Title: Saccharomyces cerevisiae MEF2 (Ribosome-releasing factor 2, mitochondrial) [P39677]

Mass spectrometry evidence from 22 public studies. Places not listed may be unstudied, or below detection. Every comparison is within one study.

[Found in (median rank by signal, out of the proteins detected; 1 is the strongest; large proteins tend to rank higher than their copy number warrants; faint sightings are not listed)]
cultured cells: #2100 of 3700 (12 studies, middle half 1800 to 2500)

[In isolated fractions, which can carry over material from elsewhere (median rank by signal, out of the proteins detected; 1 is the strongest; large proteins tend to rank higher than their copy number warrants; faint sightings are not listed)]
cultured cells, mitochondria: #380 of 1400 (3 studies, 300 to 540)

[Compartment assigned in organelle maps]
mitochondrion: yeast cells

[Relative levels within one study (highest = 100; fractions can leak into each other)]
fractions of cultured cells: 3,000 g pellet 100, 1,000 g pellet 72, 6,000 g pellet 17

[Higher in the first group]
Zeocin vs untreated, in wild-type cells, in chromatin fraction of alpha-factor G1-arrested Saccharomyces cerevisiae cells: 1.4× (n=3)
pho81 deletion vs wild type, both under phosphate starvation, in Saccharomyces cerevisiae W303-derived yeast cells: 1.6× (n=3)
desiccated and rehydrated soluble fraction vs total lysate, in clarified lysate of Saccharomyces cerevisiae BY4742 cells from log-phase culture: 1.5× (n=3)
ethanol vs glucose as carbon source, wild type, in Saccharomyces cerevisiae cells: quantified only in WT ethanol (n=4)
oleate vs glucose as carbon source, in whole cells of Saccharomyces cerevisiae strain BY4741: 1.6× (n=4)

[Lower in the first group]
2 h recovery vs YPE growth, wild type, in Saccharomyces cerevisiae cells: 2× (n=3)
2 ug/ml tunicamycin (3 h) vs untreated, in whole-cell homogenate of Saccharomyces cerevisiae (strain SSY122) cells grown in SCD medium: quantified only in untreated (n=3)
Sam37 S194E,S199E,T201E phosphomimetic mutant vs wild type, both at 37 °C, in mitochondria isolated from Saccharomyces cerevisiae YPH499 cells: 1.5× (n=4)

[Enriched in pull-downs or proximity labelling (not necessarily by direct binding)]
HA-PUB1 WT pull-down vs background control pull-down, in anti-HA pull-downs from Saccharomyces cerevisiae cell lysates: 4.8× (n=5)
HA-PUB1 mutant N pull-down vs background control pull-down, in anti-HA pull-downs from Saccharomyces cerevisiae cell lysates: 2× (n=5)

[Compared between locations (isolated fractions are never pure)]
Elo3-isolated ER membranes vs whole cell lysate, in Saccharomyces cerevisiae cells expressing Elo3 bait grown in SCD complete medium: 4.1× higher (n=3)